Title: LARP1C, La-related protein 1C, Arabidopsis thaliana [Q94K80]

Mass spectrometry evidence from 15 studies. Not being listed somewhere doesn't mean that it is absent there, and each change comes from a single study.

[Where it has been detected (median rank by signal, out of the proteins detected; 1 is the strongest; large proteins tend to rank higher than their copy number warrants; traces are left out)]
whole plant  rank 2600 of 7700 (2 studies, 1900 to 3300)
mature pollen  rank 2100 of 3700 (1 study)
cell suspension culture  rank 2500 of 4800 (1 study)
seedling  rank 2700 of 5400 (6 studies, 1100 to 4200)
root  rank 3700 of 7800 (2 studies, 3600 to 3900)

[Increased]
seedlings of Arabidopsis thaliana Col-0 | 150 mM NaCl for 2 days vs untreated, in Col-0 | 1.6x (n=3)

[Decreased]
Arabidopsis thaliana Col-0 plants | carbon starvation vs control with carbon | 10x (n=4)
Arabidopsis thaliana plants | carbon starvation vs control with carbon, in atg7 knockout | 60x (n=4)

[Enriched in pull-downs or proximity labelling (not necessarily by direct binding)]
anti-GFP pull-downs from Arabidopsis thaliana seedlings | GFP-AGO1 pull-down vs Col-0 (no GFP) control pull-down, both after 1 h at 37°C | quantified only in GFP-AGO1 bait (n=4)

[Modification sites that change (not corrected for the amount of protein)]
S20 phosphorylation (Q94K80): Arabidopsis thaliana suspension cell cultures | phosphate vs phosphate-starved | 2.4x higher (n=4)
S20 phosphorylation (Q94K80): Arabidopsis thaliana suspension cell cultures | phosphite vs phosphate-starved | 3.1x higher (n=3)
S25 phosphorylation (Q94K80): Arabidopsis thaliana suspension cell cultures | phosphate vs phosphate-starved | 3.8x higher (n=4)
S33 phosphorylation (Q94K80): Arabidopsis thaliana suspension cell cultures | phosphate vs phosphate-starved | 2.4x higher (n=4)
S33 phosphorylation (Q94K80): Arabidopsis thaliana suspension cell cultures | phosphite vs phosphate-starved | 2.9x higher (n=3)